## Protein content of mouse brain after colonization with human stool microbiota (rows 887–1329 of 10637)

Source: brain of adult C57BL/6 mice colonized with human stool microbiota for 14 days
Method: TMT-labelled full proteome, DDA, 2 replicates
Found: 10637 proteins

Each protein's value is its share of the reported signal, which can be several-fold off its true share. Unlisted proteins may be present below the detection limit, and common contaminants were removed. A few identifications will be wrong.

887. Hspa2 [0.019%]
888. Slc32a1 [0.019%]
889. Lars1 [0.019%]
890. Clu [0.019%]
891. Clasp1 [0.019%]
892. Sipa1l1 [0.019%]
893. Pspc1 [0.019%]
894. Spr [0.019%]
895. Rheb [0.019%]
896. Cyb5r3 [0.019%]
897. Rpl26 [0.019%]
898. G3bp2 [0.019%]
899. Sfxn3 [0.019%]
900. Hars1 [0.019%]
901. Vcan [0.019%]
902. Tnks1bp1 [0.019%]
903. Ehd3 [0.019%]
904. Cask [0.019%]
905. Dmtn [0.019%]
906. Hmga1 [0.019%]
907. Ampd2 [0.019%]
908. Stxbp5 [0.019%]
909. Arfgap1 [0.019%]
910. Psma3 [0.019%]
911. Rala [0.019%]
912. Psmc6 [0.019%]
913. H2bc26 [0.019%]
914. Ablim1 [0.019%]
915. Sf3b2 [0.019%]
916. Vps13a [0.019%]
917. Hnrnph1 [0.019%]
918. Capn2 [0.019%]
919. Lsamp [0.019%]
920. Ndufs5 [0.019%]
921. Ptprd [0.019%]
922. Rapgef2 [0.019%]
923. Grin1 [0.018%]
924. Syne2 [0.018%]
925. Inpp1 [0.018%]
926. Eif4g3 [0.018%]
927. Rab2a [0.018%]
928. Bphl [0.018%]
929. Anxa7 [0.018%]
930. Rasal1 [0.018%]
931. Blmh [0.018%]
932. Sars1 [0.018%]
933. Rpl11 [0.018%]
934. Sorbs2 [0.018%]
935. Rps13 [0.018%]
936. Atl1 [0.018%]
937. Pgp [0.018%]
938. Elob [0.018%]
939. Dync1li2 [0.018%]
940. Ptpn23 [0.018%]
941. Ndufb10 [0.018%]
942. Rpl29 [0.018%]
943. Plcl1 [0.018%]
944. Rpl24 [0.018%]
945. Mtor [0.018%]
946. Arhgef2 [0.018%]
947. Ppp1r9a [0.018%]
948. Vat1 [0.018%]
949. Dlg1 [0.018%]
950. Dbt [0.018%]
951. Cars1 [0.018%]
952. Ensa [0.018%]
953. Pitrm1 [0.018%]
954. Smarcc2 [0.018%]
955. Camk1d [0.018%]
956. Cops2 [0.018%]
957. Anxa2 [0.018%]
958. Vcpip1 [0.018%]
959. Gk [0.018%]
960. Wdfy3 [0.018%]
961. Maoa [0.018%]
962. Tbc1d10b [0.018%]
963. Gja1 [0.018%]
964. Ilf2 [0.018%]
965. Prkca [0.018%]
966. Asap1 [0.018%]
967. Hectd4 [0.018%]
968. Cul1 [0.018%]
969. Glo1 [0.018%]
970. Ndufc2 [0.018%]
971. Crym [0.018%]
972. Ndufs8 [0.018%]
973. Actn2 [0.018%]
974. Mia3 [0.018%]
975. Dync1i1 [0.018%]
976. Abcd3 [0.018%]
977. Rars1 [0.018%]
978. Grb2 [0.017%]
979. Hint1 [0.017%]
980. Nipsnap1 [0.017%]
981. Stxbp5l [0.017%]
982. Wasf1 [0.017%]
983. Psma7 [0.017%]
984. Dstn [0.017%]
985. Maob [0.017%]
986. Ipo7 [0.017%]
987. Ccar2 [0.017%]
988. Ahsa1 [0.017%]
989. Pea15 [0.017%]
990. Upf1 [0.017%]
991. Rps10 [0.017%]
992. Rpl18 [0.017%]
993. Tnc [0.017%]
994. Mylk [0.017%]
995. Gpm6b [0.017%]
996. Lrrc7 [0.017%]
997. Bzw1 [0.017%]
998. Lmo7 [0.017%]
999. Skp1 [0.017%]
1000. Spta1 [0.017%]
1001. Fech [0.017%]
1002. Taok1 [0.017%]
1003. Psmd6 [0.017%]
1004. Tmx2 [0.017%]
1005. Rps6 [0.017%]
1006. Pnp [0.017%]
1007. Mobp [0.017%]
1008. Sfxn5 [0.017%]
1009. Rab3c [0.017%]
1010. Rad23b [0.017%]
1011. Iqgap2 [0.017%]
1012. Srsf2 [0.017%]
1013. Utrn [0.017%]
1014. Ppp2r2a [0.017%]
1015. Lrpap1 [0.017%]
1016. Usp7 [0.017%]
1017. Mccc1 [0.017%]
1018. Prpf19 [0.017%]
1019. Cluh [0.017%]
1020. Ckap4 [0.017%]
1021. Vps26b [0.017%]
1022. Me3 [0.017%]
1023. Dpp3 [0.017%]
1024. Ccdc88a [0.017%]
1025. Psmd13 [0.017%]
1026. Akap9 [0.017%]
1027. Tfg [0.017%]
1028. Arhgef7 [0.017%]
1029. Cmpk1 [0.017%]
1030. Kiaa0513 [0.017%]
1031. Cpt1a [0.017%]
1032. Uqcrh [0.017%]
1033. Cul5 [0.017%]
1034. Prkar1a [0.017%]
1035. Ppm1a [0.016%]
1036. Cryab [0.016%]
1037. Pds5b [0.016%]
1038. Psmb1 [0.016%]
1039. Eif2s3x [0.016%]
1040. Rab3gap1 [0.016%]
1041. Strn [0.016%]
1042. Rabgap1 [0.016%]
1043. Gnaq [0.016%]
1044. Rpsa [0.016%]
1045. Specc1 [0.016%]
1046. Psmd11 [0.016%]
1047. Coro2b [0.016%]
1048. Mars1 [0.016%]
1049. Pdk3 [0.016%]
1050. Eif4g2 [0.016%]
1051. Chd4 [0.016%]
1052. Gdap1l1 [0.016%]
1053. Dock9 [0.016%]
1054. Smc3 [0.016%]
1055. Elavl3 [0.016%]
1056. Myl6 [0.016%]
1057. Anln [0.016%]
1058. Tecr [0.016%]
1059. Scg2 [0.016%]
1060. Rabl6 [0.016%]
1061. Rpl15 [0.016%]
1062. Gna11 [0.016%]
1063. Srrt [0.016%]
1064. Pik3c3 [0.016%]
1065. Akr7a2 [0.016%]
1066. Ttc7b [0.016%]
1067. Hdgfl3 [0.016%]
1068. Snx27 [0.016%]
1069. Kars1 [0.016%]
1070. Cul4b [0.016%]
1071. Dtd1 [0.016%]
1072. Hdgf [0.016%]
1073. Hnrnpa0 [0.016%]
1074. Wdr47 [0.016%]
1075. Tom1l2 [0.016%]
1076. Gart [0.016%]
1077. Cnot1 [0.016%]
1078. Atic [0.016%]
1079. Uqcr10 [0.016%]
1080. Rpl18a [0.016%]
1081. Exoc4 [0.016%]
1082. Ndufs6 [0.016%]
1083. Glg1 [0.016%]
1084. Fkbp3 [0.016%]
1085. Camsap2 [0.016%]
1086. Ppa1 [0.016%]
1087. Agk [0.016%]
1088. Plpbp [0.016%]
1089. Nucks1 [0.016%]
1090. Gldc [0.016%]
1091. Ctnnd1 [0.016%]
1092. Rps5 [0.016%]
1093. Exoc8 [0.016%]
1094. Add3 [0.016%]
1095. Ppp2r5d [0.016%]
1096. Copb2 [0.016%]
1097. Cops3 [0.016%]
1098. Grm5 [0.016%]
1099. Plcl2 [0.016%]
1100. Atp5f1d [0.016%]
1101. Grk2 [0.016%]
1102. Aldh1b1 [0.016%]
1103. Gdap1 [0.016%]
1104. Septin11 [0.015%]
1105. Rab35 [0.015%]
1106. Bag6 [0.015%]
1107. Ywhab [0.015%]
1108. Dnajc6 [0.015%]
1109. Trim2 [0.015%]
1110. Sugt1 [0.015%]
1111. Reep5 [0.015%]
1112. Hnrnpr [0.015%]
1113. Glod4 [0.015%]
1114. Iars2 [0.015%]
1115. Ndufb5 [0.015%]
1116. Hook3 [0.015%]
1117. Hmgn3 [0.015%]
1118. Serpinb6 [0.015%]
1119. Vps50 [0.015%]
1120. Arhgap26 [0.015%]
1121. Ap1m1 [0.015%]
1122. Dlgap3 [0.015%]
1123. Ndufb6 [0.015%]
1124. Rhog [0.015%]
1125. Hagh [0.015%]
1126. Uba2 [0.015%]
1127. Rapgef4 [0.015%]
1128. Ahi1 [0.015%]
1129. Naxd [0.015%]
1130. Pakap [0.015%]
1131. Rpl23 [0.015%]
1132. Wnk1 [0.015%]
1133. Otub1 [0.015%]
1134. Slc4a1 [0.015%]
1135. Pfas [0.015%]
1136. Sec22b [0.015%]
1137. Pip4k2b [0.015%]
1138. Amer2 [0.015%]
1139. Atp5mf [0.015%]
1140. Gria1 [0.015%]
1141. Grid2 [0.015%]
1142. App [0.015%]
1143. Qars1 [0.015%]
1144. Gss [0.015%]
1145. Cttnbp2 [0.015%]
1146. Gcdh [0.015%]
1147. Psme1 [0.015%]
1148. Sparcl1 [0.015%]
1149. Cul2 [0.015%]
1150. Top1 [0.015%]
1151. Map7d1 [0.015%]
1152. Myl9 [0.015%]
1153. Aass [0.015%]
1154. Ermn [0.015%]
1155. Vbp1 [0.015%]
1156. Ppp3cb [0.015%]
1157. Atxn10 [0.015%]
1158. Scai [0.015%]
1159. Adcy5 [0.015%]
1160. Sri [0.015%]
1161. Sh3bgrl3 [0.015%]
1162. Psmd12 [0.015%]
1163. Vps13d [0.015%]
1164. Sf3b3 [0.015%]
1165. Tmem65 [0.015%]
1166. Cntn2 [0.015%]
1167. Daam1 [0.015%]
1168. Atp6v1f [0.015%]
1169. Relch [0.015%]
1170. Gspt1 [0.015%]
1171. Arfgef3 [0.015%]
1172. Rpl27 [0.015%]
1173. Tjp2 [0.015%]
1174. Lrba [0.015%]
1175. Pdap1 [0.015%]
1176. Arhgap5 [0.015%]
1177. Mpp3 [0.015%]
1178. Mtarc2 [0.015%]
1179. Stradb [0.015%]
1180. Adcy9 [0.015%]
1181. Txnrd1 [0.015%]
1182. Eci1 [0.015%]
1183. Cpe [0.015%]
1184. Ppp5c [0.015%]
1185. Psma6 [0.015%]
1186. Mpc2 [0.015%]
1187. Ngef [0.015%]
1188. Abcb1a [0.015%]
1189. Cnrip1 [0.015%]
1190. Rnh1 [0.015%]
1191. Mapre1 [0.014%]
1192. Uggt1 [0.014%]
1193. Scn2b [0.014%]
1194. Prrc2a [0.014%]
1195. Gfm1 [0.014%]
1196. Dlgap1 [0.014%]
1197. Tmsb10 [0.014%]
1198. Serpina3k [0.014%]
1199. Ephx1 [0.014%]
1200. Septin2 [0.014%]
1201. Cmas [0.014%]
1202. Sacs [0.014%]
1203. Copb1 [0.014%]
1204. Cpne6 [0.014%]
1205. Ubap2l [0.014%]
1206. Gsk3b [0.014%]
1207. Arhgef12 [0.014%]
1208. Eif2s1 [0.014%]
1209. Dnajc13 [0.014%]
1210. Tars1 [0.014%]
1211. Arhgap32 [0.014%]
1212. Rogdi [0.014%]
1213. Gak [0.014%]
1214. Ech1 [0.014%]
1215. Rbm14 [0.014%]
1216. Acad11 [0.014%]
1217. Gna13 [0.014%]
1218. Farsb [0.014%]
1219. Opcml [0.014%]
1220. Pde10a [0.014%]
1221. Gng2 [0.014%]
1222. Rab7a [0.014%]
1223. Rpl13a [0.014%]
1224. Fabp5 [0.014%]
1225. Rpl35a [0.014%]
1226. Arhgap35 [0.014%]
1227. Ak2 [0.014%]
1228. Kgd4 [0.014%]
1229. Timm44 [0.014%]
1230. Golga4 [0.014%]
1231. Nos1 [0.014%]
1232. Cdc42bpa [0.014%]
1233. Arhgap21 [0.014%]
1234. Sf3b1 [0.014%]
1235. Gas7 [0.014%]
1236. Scn1a [0.014%]
1237. Srrm2 [0.014%]
1238. Slc38a3 [0.014%]
1239. Grm1 [0.014%]
1240. Ap2s1 [0.014%]
1241. Ppp1r1b [0.014%]
1242. Exoc2 [0.014%]
1243. Ptpa [0.014%]
1244. Gabbr2 [0.014%]
1245. Rpl10 [0.014%]
1246. Ppa2 [0.014%]
1247. Csnk2a1 [0.014%]
1248. Cast [0.014%]
1249. Pycr3 [0.014%]
1250. Abi1 [0.014%]
1251. Mapk3 [0.014%]
1252. Srsf1 [0.014%]
1253. Erlin2 [0.014%]
1254. Mtnd5 [0.014%]
1255. Pcp4l1 [0.014%]
1256. Anks1b [0.014%]
1257. Snrnp70 [0.014%]
1258. Mapk10 [0.014%]
1259. FAM120A [0.014%]
1260. Rnpep [0.014%]
1261. Copg1 [0.014%]
1262. Rpl31 [0.014%]
1263. Srgap2 [0.014%]
1264. Dnpep [0.014%]
1265. Psmc4 [0.014%]
1266. Grin2b [0.014%]
1267. Exoc7 [0.014%]
1268. Inpp4a [0.013%]
1269. Slc25a20 [0.013%]
1270. Nomo1 [0.013%]
1271. Btbd8 [0.013%]
1272. H1-1 [0.013%]
1273. Ca8 [0.013%]
1274. Rps7 [0.013%]
1275. Lama2 [0.013%]
1276. Gnai1 [0.013%]
1277. Txnl1 [0.013%]
1278. Camk2d [0.013%]
1279. Sec24c [0.013%]
1280. Psmd4 [0.013%]
1281. Chl1 [0.013%]
1282. Ubxn6 [0.013%]
1283. Mark2 [0.013%]
1284. Xpo7 [0.013%]
1285. Apob [0.013%]
1286. Wfs1 [0.013%]
1287. Mycbp2 [0.013%]
1288. Hnrnpdl [0.013%]
1289. Esd [0.013%]
1290. Hsd11b1 [0.013%]
1291. Pitpnm1 [0.013%]
1292. Rock1 [0.013%]
1293. Cacybp [0.013%]
1294. Vps53 [0.013%]
1295. Ndrg1 [0.013%]
1296. Efr3b [0.013%]
1297. Fubp1 [0.013%]
1298. Stk24 [0.013%]
1299. Prkcd [0.013%]
1300. Nqo1 [0.013%]
1301. Wdr37 [0.013%]
1302. Clybl [0.013%]
1303. Psma5 [0.013%]
1304. Hepacam [0.013%]
1305. Nptx1 [0.013%]
1306. Atl3 [0.013%]
1307. Tpd52l2 [0.013%]
1308. Ppp1r21 [0.013%]
1309. Lman1 [0.013%]
1310. Apeh [0.013%]
1311. Arpc3 [0.013%]
1312. Plxna1 [0.013%]
1313. Rnf213 [0.013%]
1314. Gps1 [0.013%]
1315. Aqp4 [0.013%]
1316. Mcu [0.013%]
1317. Osbpl8 [0.013%]
1318. Nova1 [0.013%]
1319. Pacsin2 [0.013%]
1320. Slc27a4 [0.013%]
1321. Fnbp1 [0.013%]
1322. Cadps2 [0.013%]
1323. Dlgap4 [0.013%]
1324. Dnajc8 [0.013%]
1325. Gapvd1 [0.013%]
1326. Csrp1 [0.013%]
1327. Eif3g [0.013%]
1328. Fth1 [0.013%]
1329. Eef1d [0.013%]